## Homo sapiens SV2A, Synaptic vesicle glycoprotein 2A (entries 1 to 152 of 305)

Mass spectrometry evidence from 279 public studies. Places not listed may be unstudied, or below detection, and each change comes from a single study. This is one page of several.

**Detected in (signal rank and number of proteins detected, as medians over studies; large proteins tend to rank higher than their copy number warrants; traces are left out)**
CA1 region of hippocampus — no. 83 of 5300 (1 study)
perirhinal cortex — no. 82 of 4900 (1 study)
entorhinal cortex — no. 98 of 4800 (1 study)
temporal cortex — no. 200 of 4800 (2 studies, 160 to 250)
cerebellum — no. 250 of 3700 (5 studies, 150 to 720)
hippocampal graft (Homo sapiens with Mus musculus) — no. 360 of 7600 (1 study)
premotor cortex — no. 260 of 3700 (1 study)
cerebral cortex — no. 340 of 5500 (5 studies, 150 to 550)
hippocampus — no. 330 of 4100 (4 studies, 94 to 820)
amygdala — no. 230 of 1700 (1 study)
frontal cortex — no. 390 of 3500 (6 studies, 250 to 640)
brain — no. 490 of 4700 (5 studies, 290 to 890)
brainstem — no. 510 of 4000 (1 study)
white matter — no. 540 of 4000 (2 studies, 490 to 590)
meninges — no. 420 of 2400 (1 study)
prefrontal cortex — no. 350 of 1600 (3 studies, 220 to 960)
motor cortex — no. 500 of 3000 (1 study)
temporal lobe — no. 560 of 3800 (1 study)
cerebellar cortex — no. 370 of 1500 (1 study)
parietal cortex — no. 590 of 3700 (1 study)
occipital cortex — no. 610 of 3800 (1 study)
iPSC-derived dopaminergic neurons — no. 940 of 8800 (1 study)
pheochromocytoma cells — no. 630 of 3600 (1 study)
sensorimotor cortex — no. 660 of 3200 (1 study)
olfactory bulb — no. 640 of 3000 (2 studies, 250 to 1000)
middle temporal gyrus — no. 670 of 3200 (1 study)
dorsolateral prefrontal cortex — no. 630 of 2800 (1 study)
substantia nigra — no. 750 of 3200 (4 studies, 460 to 1500)
medulla oblongata — no. 730 of 2900 (1 study)
neural retina — no. 400 of 810 (1 study)
dentate gyrus — no. 1000 of 4900 (1 study)
brain parenchyma — no. 350 of 570 (1 study)
cortical neurons — no. 700 of 2200 (1 study)
NBL-S cells — no. 940 of 3900 (1 study)
induced neurons — no. 1200 of 6200 (5 studies, 610 to 3500)
CHP-212 cells — no. 710 of 1900 (1 study)
GSC456 glioblastoma stem cells — no. 1400 of 7000 (1 study)
TT cells — no. 1700 of 8100 (1 study)
spinal cord — no. 560 of 820 (1 study)
iPSC-derived neural cells — no. 1800 of 8300 (1 study)
midbrain organoids — no. 1300 of 4400 (2 studies, 710 to 1900)
adipocytes — no. 1100 of 3000 (1 study)
differentiated neural progenitor cells — no. 1600 of 5900 (1 study)
Purkinje cells — no. 1300 of 3400 (1 study)
cortical organoids — no. 1500 of 4900 (4 studies, 840 to 1800)
pancreatic cancer cells — no. 1500 of 4000 (1 study)
pluripotent stem cell-derived neurons — no. 1500 of 4100 (1 study)
iPSC-derived neurons — no. 2100 of 6900 (5 studies, 640 to 5600)
A673 cells — no. 2000 of 6300 (1 study)
KCNR cells — no. 2500 of 8700 (1 study)
RPE1 cells — no. 1500 of 3000 (1 study)
iPSC-derived neuronal cells — no. 2400 of 7600 (1 study)
iPSC-derived midbrain dopaminergic neurons — no. 2400 of 6800 (2 studies, 320 to 4400)
NB1 cells — no. 2600 of 8300 (2 studies, 1400 to 3900)
MNT-1 cells — no. 2200 of 5800 (2 studies, 1800 to 2600)
NLF cells — no. 1700 of 3600 (1 study)
high-grade glioma — no. 1700 of 3500 (2 studies, 1300 to 2200)
iPSC-derived cortical neurons — no. 2200 of 5500 (2 studies, 240 to 4200)
BE(2)-C cells — no. 2600 of 7400 (1 study)
cerebral organoids — no. 2500 of 6500 (6 studies, 1400 to 2900)
NT2-D1 cells — no. 2200 of 4800 (1 study)
Ewing sarcoma cells — no. 2700 of 7300 (1 study)
SH-SY5Y cells — no. 2700 of 7500 (13 studies, middle half 2400 to 2900)
telencephalic organoids — no. 2400 of 5900 (1 study)
ERα-CALUX cells — no. 2200 of 4700 (1 study)
MAST109 cells — no. 3000 of 8700 (1 study)
neural stem cells — no. 3000 of 8400 (2 studies)
D283 Med cells — no. 3200 of 9600 (1 study)
Mast97 cells — no. 3100 of 8700 (1 study)
stem cell-derived cerebral organoids — no. 2500 of 5600 (1 study)
induced pluripotent stem cells — no. 3000 of 7800 (12 studies, middle half 2500 to 3500)
diffuse intrinsic pontine glioma cells — no. 2200 of 4100 (1 study)
IMR-90 cells — no. 3000 of 7500 (1 study)
SK-N-BE(2) cells (Homo sapiens with Human alphaherpesvirus 3) — no. 2600 of 5600 (1 study)
Flp-In T-REx 293 cells — no. 3100 of 8300 (1 study)
1321N1 cells — no. 3600 of 11000 (1 study)
A375 cells — no. 3100 of 8000 (5 studies, 2800 to 5300)
glioma stem cells — no. 3300 of 8500 (2 studies, 2800 to 3800)
Hs 578T cells — no. 2700 of 5800 (1 study)
SK-N-BE(2) cells — no. 2900 of 6600 (2 studies, 2600 to 3200)
U251 cells — no. 3000 of 6600 (2 studies, 2800 to 3100)
HEL92.1.7 cells — no. 2800 of 5800 (1 study)
A375R cells — no. 2800 of 5600 (1 study)
NCI-H660 cells — no. 3600 of 9500 (1 study)
LX-2 cells — no. 3200 of 7300 (2 studies, 2600 to 3700)
iPSC-derived astrocytes (Homo sapiens with JC polyomavirus) — no. 3300 of 7600 (1 study)
brain organoids (Homo sapiens with Oropouche virus) — no. 2800 of 5200 (1 study)
CD4+ T cells — no. 3300 of 7700 (1 study)
embryoid bodies — no. 3300 of 7200 (1 study)
medulloblastoma tumor — no. 3600 of 8300 (1 study)
SK-N-BE(2)-C cells — no. 2700 of 4700 (1 study)
stem cell-derived islets — no. 2700 of 4700 (1 study)
pancreatic neuroendocrine neoplasm — no. 3300 of 7000 (1 study)
CHME3 cells — no. 2500 of 3800 (1 study)
glioblastoma cells — no. 3300 of 6800 (4 studies, 1000 to 6000)
WaGa cells (Homo sapiens with Merkel cell polyomavirus) — no. 2500 of 4000 (1 study)
adrenal gland — no. 3200 of 6300 (1 study)
HEK293T cells (Homo sapiens with Severe acute respiratory syndrome coronavirus 2) — no. 2900 of 5200 (1 study)
SaOS-2 cells — no. 3400 of 7000 (1 study)
COR-L24 cells — no. 3800 of 8500 (1 study)
astrocytes — no. 3200 of 5600 (1 study)
patient-derived glioblastoma cells — no. 2700 of 4100 (1 study)
astrocytes (Homo sapiens with Human immunodeficiency virus 1 with Severe acute respiratory syndrome coronavirus 2) — no. 3200 of 5600 (1 study)
1BR3-hTERT cells — no. 3700 of 7400 (1 study)
neural progenitor cells — no. 3800 of 7500 (2 studies, 3700 to 3900)
22Rv1 cells — no. 3700 of 7000 (2 studies, 3300 to 4000)
embryonic stem cells — no. 4000 of 8100 (4 studies, 2900 to 4400)
lung — no. 4200 of 8800 (1 study)
prostate cancer cells — no. 4400 of 9600 (1 study)
MOLT-4 cells — no. 3200 of 5000 (1 study)
astrocytes (Homo sapiens with Severe acute respiratory syndrome coronavirus 2) — no. 3400 of 5600 (1 study)
HEL cells — no. 3400 of 5500 (1 study)
HEK293 cells — no. 3900 of 7500 (11 studies, middle half 3500 to 4500)
U2OS cells — no. 4000 of 7500 (8 studies, middle half 3600 to 4700)
iPSC-derived astrocytes — no. 3800 of 6900 (3 studies, 3300 to 4800)
fibroblasts — no. 4000 of 7600 (1 study)
Ishikawa cells — no. 3800 of 6800 (1 study)
pancreatic islets — no. 3900 of 6900 (1 study)
CD4+ CAR-T cells — no. 3400 of 5100 (1 study)
AC16 cells — no. 3800 of 6500 (2 studies, 3500 to 4200)
medulloblastoma — no. 4200 of 7700 (2 studies, 3500 to 5000)
HEK293 Flp-In cells — no. 4400 of 8400 (1 study)
pluripotent stem cells — no. 3700 of 5600 (1 study)
T-REx-293 cells — no. 4700 of 8900 (1 study)
induced hepatocytes — no. 3900 of 5900 (1 study)
MRC-5 cells — no. 3900 of 5900 (1 study)
foreskin fibroblasts — no. 4400 of 7200 (1 study)
Flp-In 293 cells — no. 4600 of 7700 (1 study)
DAOY cells — no. 4400 of 7000 (1 study)
Merkel cell carcinoma xenograft tumor (Homo sapiens with Mus musculus) — no. 5500 of 11000 (1 study)
Jurkat cells — no. 4600 of 7500 (8 studies, middle half 3500 to 4900)
U-87 MG cells — no. 4600 of 7400 (3 studies, 1500 to 5400)
cancer cell lines — no. 4600 of 7300 (1 study)
iPSC-derived cardiomyocytes — no. 5700 of 11000 (1 study)
iPSC-derived cardiac cells — no. 4500 of 6800 (1 study)
HEK293T cells — no. 4900 of 7900 (6 studies, 2700 to 6500)
T-ALL cells — no. 4800 of 7500 (1 study)
HT-1080 cells — no. 5100 of 8500 (2 studies, 4500 to 5700)
PSN1 cells — no. 5300 of 8900 (1 study)
melanoma cells — no. 5000 of 7400 (1 study)
MDA-MB-468 cells — no. 6000 of 11000 (1 study)
giant cell tumor of bone cells — no. 4900 of 7000 (1 study)
hESC-derived organoids — no. 5000 of 7200 (1 study)
SK-MEL-147 cells — no. 5500 of 8000 (1 study)
JJN-3 cells — no. 5700 of 8400 (1 study)
kidney tubular epithelial cells — no. 6200 of 9200 (1 study)
SK-MEL-28 cells — no. 7200 of 11000 (1 study)
HCT116 cells — no. 7200 of 11000 (1 study)
LS180 cells — no. 7500 of 11000 (1 study)

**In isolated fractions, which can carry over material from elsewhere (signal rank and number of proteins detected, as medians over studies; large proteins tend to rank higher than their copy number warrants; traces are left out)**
prefrontal cortex, small extracellular vesicles — no. 42 of 510 (1 study)
middle frontal gyrus, membranes — no. 100 of 1700 (1 study)
cerebral cortex, sarkosyl-insoluble fraction — no. 110 of 1800 (1 study)